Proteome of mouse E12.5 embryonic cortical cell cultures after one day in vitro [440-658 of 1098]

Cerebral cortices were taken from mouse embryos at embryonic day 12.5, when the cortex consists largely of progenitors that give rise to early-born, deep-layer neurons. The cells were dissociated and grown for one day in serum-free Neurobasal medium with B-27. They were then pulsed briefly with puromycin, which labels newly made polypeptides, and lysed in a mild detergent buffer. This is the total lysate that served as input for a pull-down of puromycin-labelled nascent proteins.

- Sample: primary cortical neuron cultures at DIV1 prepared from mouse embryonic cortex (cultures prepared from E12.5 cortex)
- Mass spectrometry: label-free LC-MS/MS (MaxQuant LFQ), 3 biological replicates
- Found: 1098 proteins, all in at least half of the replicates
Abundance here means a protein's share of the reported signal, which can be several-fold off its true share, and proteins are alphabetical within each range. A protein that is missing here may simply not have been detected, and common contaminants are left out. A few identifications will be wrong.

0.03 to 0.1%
- Add1 Alpha-adducin
- Anp32e Acidic leucine-rich nuclear phosphoprotein 32 family member E
- Atp5mf ATP synthase F(0) complex subunit f, mitochondrial
- Atp5po ATP synthase peripheral stalk subunit OSCP, mitochondrial
- Atxn2l Ataxin-2-like protein
- Bola1 BolA-like protein 1
- Chchd6 MICOS complex subunit Mic25
- Chd4 Chromodomain-helicase-DNA-binding protein 4
- Clns1a Methylosome subunit pICln
- Cnn3 Calponin-3
- Crk Adapter molecule crk
- Cyb5a Cytochrome b5
- Dbnl Drebrin-like protein
- Dpy30 Protein dpy-30 homolog
- Dpysl5 Dihydropyrimidinase-related protein 5
- Edf1 Endothelial differentiation-related factor 1
- Eif3j1/Eif3j2 Eukaryotic translation initiation factor 3 subunit J-A
- Elavl1 ELAV-like protein 1
- Flnb Filamin-B
- Gatad2a Transcriptional repressor p66 alpha
- Gdi1 Rab GDP dissociation inhibitor alpha
- Glg1 Golgi apparatus protein 1
- Gmfb Glia maturation factor beta
- Gpc1 Glypican-1
- Gsk3b Glycogen synthase kinase-3 beta
- Hmgcs1 Hydroxymethylglutaryl-CoA synthase, cytoplasmic
- Hypk Huntingtin-interacting protein K
- Ldha L-lactate dehydrogenase A chain
- Lgals1 Galectin-1
- Lmnb2 Lamin-B2
- Lyar Cell growth-regulating nucleolar protein
- Manf Mesencephalic astrocyte-derived neurotrophic factor
- Map1lc3b Microtubule-associated protein 1 light chain 3 beta
- Mbd3 Methyl-CpG-binding domain protein 3
- Mki67 Proliferation marker protein Ki-67
- Msn Moesin
- Ncam1 Neural cell adhesion molecule 1
- Ncoa5 Nuclear receptor coactivator 5
- Nedd8 Ubiquitin-like protein NEDD8
- Nudc Nuclear migration protein nudC
- Pin1 Peptidyl-prolyl cis-trans isomerase NIMA-interacting 1
- Ppp2r1a Serine/threonine-protein phosphatase 2A 65 kDa regulatory subunit A alpha isoform
- Psma5 Proteasome subunit alpha type-5
- Psme3 Proteasome activator complex subunit 3
- Rbm39 RNA-binding protein 39
- Rhoa/Rhoc Transforming protein RhoA
- Rpl36 Large ribosomal subunit protein eL36
- Rpl7a Large ribosomal subunit protein eL8
- Rpn1 Dolichyl-diphosphooligosaccharide--protein glycosyltransferase subunit 1
- Rtcb RNA-splicing ligase RtcB homolog
- Smarcc2 SWI/SNF complex subunit SMARCC2
- Smc3 Structural maintenance of chromosomes protein 3
- Snrpd3 Small nuclear ribonucleoprotein Sm D3
- Stx7 Syntaxin-7
- Top2a DNA topoisomerase 2-alpha
- Tpp2 Tripeptidyl-peptidase 2
- Txnl1 Thioredoxin-like protein 1
- Ubap2 Ubiquitin-associated protein 2
- Ubap2l Ubiquitin-associated protein 2-like
- Ubqln4 Ubiquilin-4
- Usp5 Ubiquitin carboxyl-terminal hydrolase 5
- Vapa Vesicle-associated membrane protein-associated protein A

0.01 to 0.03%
- Acaa1a 3-ketoacyl-CoA thiolase A, peroxisomal
- Acat2 Acetyl-CoA acetyltransferase, cytosolic
- Acot1/Acot6/Acot4/… Acyl-coenzyme A thioesterase 1
- Agrn Agrin
- Akt1s1 Proline-rich AKT1 substrate 1
- Arhgef2 Rho guanine nucleotide exchange factor 2
- Arl3 ADP-ribosylation factor-like protein 3
- Atic Bifunctional purine biosynthesis protein ATIC
- Atp6v1g1 V-type proton ATPase subunit G 1
- Atxn10 Ataxin-10
- Banf1 Barrier-to-autointegration factor
- Bcl7a/Bcl7b B-cell CLL/lymphoma 7 protein family member A
- Bclaf1 Bcl-2-associated transcription factor 1
- Bzw2 eIF5-mimic protein 1
- Cadm1 Cell adhesion molecule 1
- Ccdc124 Coiled-coil domain-containing protein 124
- Cdc5l Cell division cycle 5-like protein
- Cetn2 Centrin-2
- Cherp Calcium homeostasis endoplasmic reticulum protein
- Chmp5 Charged multivesicular body protein 5
- Cirbp Cold-inducible RNA-binding protein
- Cmpk1 UMP-CMP kinase
- Cnot3 CCR4-NOT transcription complex subunit 3
- Cops8 COP9 signalosome complex subunit 8
- Coro1a Coronin-1A
- Cpsf7 Cleavage and polyadenylation specificity factor subunit 7
- Creb1 Cyclic AMP-responsive element-binding protein 1
- Cs Citrate synthase, mitochondrial
- Cstb Cystatin-B
- Cwc15 Spliceosome-associated protein CWC15 homolog
- Cycs Cytochrome c, somatic
- Dazap1 DAZ-associated protein 1
- Dctpp1 dCTP pyrophosphatase 1
- Ddt D-dopachrome decarboxylase
- Ddx42 ATP-dependent RNA helicase DDX42
- Dlgap4 Disks large-associated protein 4
- Dnajc7 DnaJ homolog subfamily C member 7
- Dnmt1 DNA (cytosine-5)-methyltransferase 1
- Dstn Destrin
- Dync1li1 Cytoplasmic dynein 1 light intermediate chain 1
- Dync1li2 Cytoplasmic dynein 1 light intermediate chain 2
- Edc4 Enhancer of mRNA-decapping protein 4
- Efnb1 Ephrin-B1
- Eif2s1 Eukaryotic translation initiation factor 2 subunit 1
- Eif3f Eukaryotic translation initiation factor 3 subunit F
- Eif5 Eukaryotic translation initiation factor 5
- Elob Elongin-B
- Emd Emerin
- Eprs1 Bifunctional glutamate/proline--tRNA ligase
- Eps15l1 Epidermal growth factor receptor substrate 15-like 1
- Etfb Electron transfer flavoprotein subunit beta
- Flnc Filamin-C
- Fubp3 Far upstream element (FUSE) binding protein 3
- G3bp2 Ras GTPase-activating protein-binding protein 2
- Gatad2b Transcriptional repressor p66-beta
- Gpc2 Glypican-2
- Gpc4 Glypican-4
- Hcfc1 Host cell factor 1
- Hgs Hepatocyte growth factor-regulated tyrosine kinase substrate
- Huwe1 E3 ubiquitin-protein ligase HUWE1
- Hyou1 Hypoxia up-regulated protein 1
- Ilf3 Interleukin enhancer-binding factor 3
- Ipo7 Importin-7
- Irf2bpl Probable E3 ubiquitin-protein ligase IRF2BPL
- Jpt2 Jupiter microtubule associated homolog 2
- Kars1 Lysine--tRNA ligase
- Kpna2 Importin subunit alpha-1
- Lasp1 LIM and SH3 domain protein 1
- Lrp1 Prolow-density lipoprotein receptor-related protein 1
- Lsm8 U6 snRNA-associated Sm-like protein LSm8
- Luc7l2 Putative RNA-binding protein Luc7-like 2
- Macroh2a1 Core histone macro-H2A.1
- Mapk1 Mitogen-activated protein kinase 1
- Mdh1 Malate dehydrogenase, cytoplasmic
- Mff Mitochondrial fission factor
- Mrpl12 Large ribosomal subunit protein bL12m
- Mybbp1a Myb-binding protein 1A
- Ndufb10 NADH dehydrogenase [ubiquinone] 1 beta subcomplex subunit 10
- Nedd4l E3 ubiquitin-protein ligase NEDD4-like
- Nop58 Nucleolar protein 58
- Nup35 Nucleoporin NUP35
- Pak1 Serine/threonine-protein kinase PAK 1
- Parp1 Poly [ADP-ribose] polymerase
- Pbdc1 Protein PBDC1
- Pfn1 Profilin-1
- Pnn Pinin
- Poldip3 Polymerase delta-interacting protein 3
- Polr2m Polymerase (RNA) II (DNA directed) polypeptide M
- Ppig Peptidyl-prolyl cis-trans isomerase G
- Ppp1r11 E3 ubiquitin-protein ligase PPP1R11
- Ppp1r12a Protein phosphatase 1 regulatory subunit 12A
- Prdm16 Histone-lysine N-methyltransferase PRDM16
- Prr36 Proline rich 36
- Prrc2a Protein PRRC2A
- Psmc1 26S proteasome regulatory subunit 4
- Psmc2 26S proteasome regulatory subunit 7
- Psmc6 26S proteasome regulatory subunit 10B
- Psmd7 26S proteasome non-ATPase regulatory subunit 7
- Psme1 Proteasome activator complex subunit 1
- Psme2 Proteasome activator complex subunit 2
- Psme3ip1 PSME3-interacting protein
- Psmf1 Proteasome inhibitor PI31 subunit
- Pym1 Partner of Y14 and mago
- Rala/Ralb Ras-related protein Ral-A
- Ran GTP-binding nuclear protein Ran
- Raver1 Ribonucleoprotein PTB-binding 1
- Rnf2 E3 ubiquitin-protein ligase RING2
- Rpl10a Large ribosomal subunit protein uL1
- Rpl11 Large ribosomal subunit protein uL5
- Rpl23 Large ribosomal subunit protein uL14
- Rpl31 Large ribosomal subunit protein eL31
- Rrbp1 Ribosome-binding protein 1
- Rsrc2 Arginine/serine-rich coiled-coil protein 2
- Sars1 Serine--tRNA ligase, cytoplasmic
- Sart1 U4/U6.U5 tri-snRNP-associated protein 1
- Sec16a Protein transport protein Sec16A
- Septin9 Septin-9
- Sf3b3 Splicing factor 3B subunit 3
- Sgta Small glutamine-rich tetratricopeptide repeat-containing protein alpha
- Sh3gl1/Sh3gl2 Endophilin-A2
- Sltm SAFB-like transcription modulator
- Smarca5 SWI/SNF-related matrix-associated actin-dependent regulator of chromatin subfamily A member 5
- Smc4 Structural maintenance of chromosomes protein 4
- Snd1 Staphylococcal nuclease domain-containing protein 1
- Son Protein SON
- Sorbs2 Sorbin and SH3 domain-containing protein 2
- Stx12 Syntaxin-12
- Sugt1 Protein SGT1 homolog
- Supt5h Transcription elongation factor SPT5
- Syncrip Heterogeneous nuclear ribonucleoprotein Q
- Syne2 Nesprin-2
- Taf15 TAF15 RNA polymerase II, TATA box binding protein (TBP)-associated factor
- Tcerg1 Transcription elongation regulator 1
- Tcp1 T-complex protein 1 subunit alpha
- Tfam Transcription factor A, mitochondrial
- Tmod2 Tropomodulin-2
- Tomm22 Mitochondrial import receptor subunit TOM22 homolog
- Tpm1 Tropomyosin 1, alpha
- Trappc3 Trafficking protein particle complex subunit 3
- Txlna Alpha-taxilin
- Txndc12 Thioredoxin domain-containing protein 12
- Txnrd1 Thioredoxin reductase 1, cytoplasmic
- Ubl4a Ubiquitin-like protein 4A
- Uchl3/Uchl4 Ubiquitin carboxyl-terminal hydrolase isozyme L3
- Vamp3 Vesicle-associated membrane protein 3
- Vars1 Valine--tRNA ligase
- Vbp1 Prefoldin subunit 3
- Vdac2 Non-selective voltage-gated ion channel VDAC2
- Vta1 Vacuolar protein sorting-associated protein VTA1 homolog
- Xrn2 5'-3' exoribonuclease 2
- Yars1 Tyrosine--tRNA ligase, cytoplasmic
- Ybx3 Y-box-binding protein 3
- Ylpm1 YLP motif-containing protein 1
- Ythdf2 YTH domain-containing family protein 2
- Zc3h15 Zinc finger CCCH domain-containing protein 15
- Zc3h4 Zinc finger CCCH domain-containing protein 4
- Znf207 BUB3-interacting and GLEBS motif-containing protein ZNF207